bkdA2, 2-oxoisovalerate dehydrogenase, beta subunit in Pseudomonas putida

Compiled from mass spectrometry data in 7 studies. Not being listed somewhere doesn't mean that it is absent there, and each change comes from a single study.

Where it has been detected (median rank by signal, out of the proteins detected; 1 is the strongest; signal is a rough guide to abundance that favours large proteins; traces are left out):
- cultured cells: no. 1100 of 2000 (7 studies, 720 to 1300)

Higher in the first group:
- 24 h vs 8 h in deepwell plates — Pseudomonas putida KT2440 engineered strain 2595 — 2.8-fold (n=3)
- 48 h vs 8 h in deepwell plates — Pseudomonas putida KT2440 engineered strain 2595 — 3.6-fold (n=3)
- 24 h vs 8 h in tubes — Pseudomonas putida KT2440 engineered strain 2595 — 4.7-fold (n=3)
- 48 h vs 8 h in tubes — Pseudomonas putida KT2440 engineered strain 2595 — 3.1-fold (n=3)

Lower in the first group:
- L-malate added to D-alanine vs D-alanine alone — engineered Pseudomonas putida KT2440 strain grown in M9 minimal medium — 2-fold (n=3)
- CRISPRi of PP_0812, PP_4189 vs control strain — Pseudomonas putida KT2440 isoprenol-producing CRISPRi strains — 4.4-fold (n=3)